Title: ATPAF2, ATP synthase mitochondrial F1 complex assembly factor 2 in Homo sapiens (entries 1 to 196 of 392)

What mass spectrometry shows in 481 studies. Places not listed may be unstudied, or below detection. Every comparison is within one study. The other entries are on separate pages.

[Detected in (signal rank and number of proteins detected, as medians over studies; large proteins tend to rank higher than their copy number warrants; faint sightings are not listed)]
valve interstitial cells; no. 950 of 7600 (1 study)
LGG275 astrocytoma cells; no. 1200 of 5300 (1 study)
right ventricle myocardium; no. 980 of 2600 (1 study)
left ventricle; no. 1400 of 5000 (5 studies, 940 to 1800)
occipital artery; no. 1300 of 4200 (1 study)
left ventricle myocardium; no. 1100 of 2700 (2 studies, 1100 to 1200)
WaGa cells (Homo sapiens with Merkel cell polyomavirus); no. 1500 of 4200 (1 study)
left atrium; no. 1700 of 5300 (1 study)
jejunal enterocytes; no. 1800 of 6200 (1 study)
right atrial appendage; no. 1500 of 3900 (1 study)
heart; no. 1300 of 2800 (5 studies, 1000 to 2500)
MCF7-TR cells; no. 1400 of 3100 (1 study)
skeletal muscle fibers; no. 1200 of 2300 (2 studies, 1100 to 1300)
myocardium; no. 1300 of 2800 (1 study)
hepatocytes; no. 1600 of 3500 (7 studies, 1300 to 2200)
cardiac microtissues; no. 1400 of 2800 (1 study)
Flp-In T-REx 293 cells; no. 2400 of 8300 (1 study)
imBMEP-A cells; no. 1600 of 3500 (1 study)
Ishikawa cells; no. 2200 of 6800 (1 study)
LS174T cells; no. 2100 of 6000 (1 study)
A549 cells (Homo sapiens with Influenza A virus); no. 2500 of 8600 (3 studies, 2300 to 3300)
jejunal enteroids; no. 2200 of 6700 (1 study)
Caco-2 cells; no. 2300 of 7100 (2 studies, 190 to 4500)
MKL-1 cells (Homo sapiens with Merkel cell polyomavirus); no. 1700 of 3900 (1 study)
OV231 cells; no. 2400 of 7200 (1 study)
mobilized peripheral blood CD34+ cells; no. 2600 of 8300 (1 study)
TT cells; no. 2600 of 8100 (1 study)
differentiated neurons; no. 1600 of 3200 (1 study)
heart left ventricle; no. 1600 of 3100 (5 studies, 1200 to 2700)
temporal artery; no. 1900 of 4200 (1 study)
OVCAR-3 cells; no. 2800 of 8700 (2 studies, 1800 to 3700)
peripheral blood AML blasts; no. 2200 of 5500 (1 study)
kidney; no. 1700 of 3200 (5 studies, 1500 to 2000)
left atrial appendage; no. 1400 of 2200 (1 study)
chronic lymphocytic leukemia cells; no. 1800 of 3600 (2 studies, 1700 to 2000)
LNCaP cells; no. 2400 of 6000 (7 studies, 850 to 2900)
liver; no. 2100 of 4900 (13 studies, middle half 1800 to 2600)
skeletal muscle; no. 2000 of 4200 (5 studies, 740 to 2700)
prostate cancer organoids; no. 2600 of 7100 (1 study)
kidney cortex; no. 2100 of 4600 (2 studies, 1600 to 2700)
adrenal gland; no. 2600 of 6900 (2 studies, 2200 to 3000)
kidney tubulointerstitium; no. 2600 of 6800 (1 study)
iPSC-derived neurons; no. 2700 of 7500 (4 studies, 2200 to 3000)
A549 cells (Homo sapiens with Human adenovirus C serotype 5); no. 2400 of 5600 (1 study)
jejunal mucosa; no. 2600 of 6400 (1 study)
pancreatic β-like cell spheroids; no. 1600 of 2400 (1 study)
SU.86.86 cells; no. 2900 of 7900 (1 study)
blastocyst; no. 2500 of 5800 (1 study)
DAOY cells; no. 2800 of 7000 (1 study)
iPSC-derived cortical neurons; no. 2300 of 4600 (1 study)
liver spheroids; no. 2600 of 5900 (1 study)
paraganglioma; no. 2000 of 3500 (1 study)
cardiac organoids; no. 2500 of 5200 (2 studies, 1900 to 3100)
peripheral blood leukemia cells; no. 2600 of 5600 (3 studies, 2400 to 2700)
DLD-1 cells; no. 3200 of 8900 (3 studies, 2400 to 3900)
interventricular septum; no. 2500 of 5400 (1 study)
LS180 cells; no. 3600 of 11000 (1 study)
retinal pigment epithelium; no. 2900 of 7100 (1 study)
KM12L4a cells; no. 2600 of 5600 (1 study)
MCF7 cells; no. 2900 of 6900 (13 studies, middle half 2500 to 3800)
cervical squamous cell carcinoma cells; no. 2800 of 6300 (1 study)
soleus muscle; no. 2400 of 4700 (2 studies, 1300 to 3500)
hepatocyte spheroids; no. 2000 of 3200 (3 studies, 1500 to 2200)
HMC3 cells; no. 3200 of 8100 (2 studies, 3000 to 3400)
anterior lens capsule; no. 2600 of 5500 (1 study)
T cells; no. 2600 of 5400 (1 study)
KMS-34 cells; no. 2500 of 4700 (1 study)
prostate tumor orthograft (Homo sapiens with Mus musculus); no. 1900 of 2700 (1 study)
right atrium; no. 2600 of 5200 (2 studies, 1800 to 3400)
microglia; no. 3100 of 7200 (1 study)
KYSE-270 cells; no. 3300 of 8300 (1 study)
MEG-01 cells; no. 3100 of 7300 (2 studies, 3000 to 3200)
leukemic stem/progenitor cells; no. 3200 of 7800 (1 study)
skin; no. 2700 of 5400 (1 study)
H441 cells; no. 3200 of 7700 (2 studies, 2800 to 3700)
differentiated neural progenitor cells; no. 2800 of 5900 (1 study)
iPSC-derived retinal pigment epithelium; no. 3200 of 7600 (1 study)
lung adenocarcinoma cells; no. 3100 of 7100 (2 studies, 2900 to 3400)
iPSC-derived cardiomyocytes; no. 2900 of 6100 (6 studies, 1800 to 4100)
BT-474 cells; no. 3400 of 8000 (2 studies, 2600 to 4100)
NCI-H660 cells; no. 3700 of 9500 (1 study)
PeTa cells; no. 2300 of 3700 (1 study)
HepG2 cells; no. 3100 of 6700 (15 studies, middle half 2200 to 3800)
patient-derived glioblastoma cells; no. 2400 of 4100 (1 study)
neural stem cells; no. 3500 of 8400 (2 studies, 2400 to 4600)
aortic endothelial cells; no. 3000 of 6100 (2 studies, 1800 to 4200)
NCI-H2030 cells; no. 3100 of 6200 (1 study)
H460 cells; no. 3100 of 6500 (1 study)
A549 cells (Homo sapiens with Influenza B virus); no. 2800 of 5300 (1 study)
DKFZ-BT66 cells; no. 2900 of 5700 (1 study)
BE(2)-C cells; no. 3300 of 7400 (1 study)
cultured cancer cells; no. 3600 of 8300 (1 study)
VCaP cells; no. 3300 of 7100 (1 study)
induced neurons; no. 3400 of 7600 (3 studies, 3300 to 4400)
pancreatic islets; no. 3300 of 6900 (1 study)
cultured adipocytes; no. 3100 of 6000 (1 study)
pancreas; no. 3200 of 6300 (2 studies, 2300 to 4100)
iPSC-derived endothelial cells; no. 3300 of 6700 (1 study)
lymphoma cell lines; no. 3800 of 9100 (1 study)
KM12SM cells; no. 3300 of 6700 (1 study)
exocrine pancreas parenchyma; no. 3100 of 5900 (1 study)
primary hepatocytes; no. 2900 of 5400 (2 studies, 2700 to 3200)
HFF-1 cells; no. 3200 of 6500 (2 studies, 1100 to 5400)
H1299 cells; no. 3500 of 7500 (2 studies, 2900 to 4000)
bladder cancer cell lines; no. 2800 of 4900 (1 study)
granulosa cells; no. 2700 of 4600 (1 study)
SW480 cells; no. 3500 of 7400 (6 studies, 2600 to 5400)
HT-29 cells; no. 3800 of 8600 (2 studies, 2400 to 5200)
fibroblasts; no. 3600 of 7600 (1 study)
telencephalic organoids; no. 3200 of 5900 (1 study)
HEK293 Flp-In cells; no. 3800 of 8400 (1 study)
iPSC-derived astrocytes; no. 3200 of 6000 (2 studies, 3000 to 3500)
22Rv1 cells; no. 3300 of 6300 (4 studies, 2700 to 3600)
N/TERT-1 keratinocytes; no. 3500 of 6900 (1 study)
HEK293T cells; no. 3500 of 7100 (19 studies, middle half 2700 to 3700)
Huh7 cells (Homo sapiens with Severe acute respiratory syndrome coronavirus 2); no. 3700 of 7600 (1 study)
BT-20 cells; no. 3800 of 8100 (1 study)
MIA PaCa-2 cells; no. 3300 of 6100 (7 studies, 3100 to 5300)
AML blasts; no. 3200 of 5800 (2 studies, 2800 to 3600)
PSN1 cells; no. 4000 of 8900 (1 study)
293T cells; no. 3700 of 7600 (1 study)
cardiac endothelial cells; no. 3900 of 8400 (1 study)
brain; no. 3400 of 6300 (1 study)
2-cell embryo; no. 3300 of 6100 (1 study)
A549 cells; no. 3700 of 7500 (14 studies, middle half 3200 to 4400)
IMR-90 cells; no. 3700 of 7500 (1 study)
Merkel cell carcinoma xenograft tumor (Homo sapiens with Mus musculus); no. 4400 of 11000 (1 study)
placenta barrier model; no. 3600 of 7000 (1 study)
Jurkat cells; no. 3600 of 7100 (8 studies, middle half 2900 to 4700)
Huh7 cells; no. 3700 of 7400 (9 studies, middle half 3500 to 5500)
293T cells (Homo sapiens with Severe acute respiratory syndrome coronavirus 2); no. 3800 of 7600 (1 study)
HepAD38 cells; no. 2900 of 4400 (1 study)
KM12 cells; no. 3500 of 6700 (1 study)
HCCLM3 cells; no. 3300 of 5800 (1 study)
germinal vesicle oocytes; no. 3400 of 6000 (1 study)
OV81.2 cells; no. 3700 of 7200 (1 study)
A549-hACE2 cells; no. 3600 of 6700 (1 study)
A549-ACE2 cells; no. 3500 of 6300 (1 study)
CA1 region of hippocampus; no. 3200 of 5300 (1 study)
HCT116 cells; no. 3600 of 6700 (17 studies, middle half 3000 to 4200)
intestinal epithelial cell monolayers; no. 3200 of 5500 (1 study)
NCI-H1975 cells; no. 3900 of 7900 (1 study)
A549-hACE2 cells (Homo sapiens with Severe acute respiratory syndrome coronavirus 2); no. 3600 of 6700 (1 study)
CD34+ bone marrow cells; no. 2800 of 4100 (1 study)
HEK293A cells; no. 2900 of 4400 (1 study)
MM.1S cells; no. 3700 of 6900 (4 studies, 2900 to 5100)
MUTZ-3 cells; no. 2900 of 4200 (1 study)
iPSC-derived dopaminergic neurons; no. 4100 of 8800 (1 study)
KM12C cells; no. 3700 of 6800 (1 study)
induced hepatocytes; no. 3400 of 5900 (1 study)
colon cancer cells; no. 3500 of 6100 (1 study)
cortical organoids; no. 3100 of 4800 (1 study)
WM239A cells; no. 3800 of 7200 (1 study)
U1 cells (Homo sapiens with Human immunodeficiency virus 1); no. 3600 of 6400 (1 study)
A549-ACE2 cells (Homo sapiens with Severe acute respiratory syndrome coronavirus 2); no. 3600 of 6300 (1 study)
SaOS-2 cells; no. 3800 of 7000 (1 study)
Hs 578T cells; no. 3400 of 5800 (1 study)
liver sinusoidal endothelial cells; no. 3700 of 6800 (1 study)
A375 cells; no. 3500 of 6100 (7 studies, 2700 to 6200)
SW1463 cells; no. 4200 of 8600 (1 study)
HUVEC-CS cells; no. 3500 of 5900 (1 study)
ovarian clear cell carcinoma cells; no. 3600 of 6100 (1 study)
NALM-6 cells; no. 4100 of 8100 (1 study)
RKO cells; no. 3700 of 6700 (2 studies, 2800 to 4600)
hippocampus; no. 3300 of 5300 (1 study)
HPAF-II cells; no. 3200 of 4900 (1 study)
THP-1 macrophages; no. 3400 of 5600 (2 studies, 3200 to 3700)
colorectal cancer organoids; no. 3600 of 6300 (2 studies, 3600 to 3700)
MDA-MB-231 cells; no. 3800 of 7000 (7 studies, 2300 to 5300)
GAMG cells; no. 3800 of 7000 (2 studies, 3200 to 4500)
LS1034 cells; no. 4100 of 7900 (1 study)
white matter; no. 3800 of 6900 (1 study)
KURAMOCHI cells; no. 3300 of 5100 (1 study)
enteroids; no. 3700 of 6300 (1 study)
IGROV1 cells; no. 3300 of 5200 (1 study)
neural progenitor cells; no. 3500 of 5700 (1 study)
SKM-1 cells; no. 3600 of 6000 (1 study)
NB1 cells; no. 4300 of 8300 (2 studies, 4200 to 4300)
SH-SY5Y cells; no. 4000 of 7500 (11 studies, middle half 3900 to 4800)
endothelial colony forming cells; no. 4300 of 8300 (1 study)
143B cells; no. 3100 of 4500 (1 study)
HT-1080 cells; no. 4200 of 8200 (3 studies, 3500 to 5800)
A375R cells; no. 3500 of 5600 (1 study)
AML cells; no. 3700 of 6300 (2 studies, 3100 to 4300)
PNT1A cells; no. 3400 of 5300 (1 study)
PEO1 cells; no. 3700 of 6300 (1 study)
hepatic stellate cells; no. 3800 of 6400 (1 study)
iPSC-derived neuronal cells; no. 4100 of 7600 (1 study)
patient-derived tumoroids; no. 3800 of 6600 (1 study)
dermal microvascular endothelial cells; no. 3800 of 6500 (1 study)
liver metastasis; no. 4000 of 7000 (1 study)
induced pluripotent stem cells; no. 4200 of 7800 (8 studies, middle half 4000 to 4500)
HUVEC; no. 4100 of 7500 (4 studies, 3500 to 4700)
AMO-1 cells; no. 3400 of 5300 (1 study)
HEK293 cells; no. 4000 of 7300 (21 studies, middle half 3300 to 4800)
iPSC-derived midbrain dopaminergic neurons; no. 3900 of 6800 (2 studies, 3500 to 4300)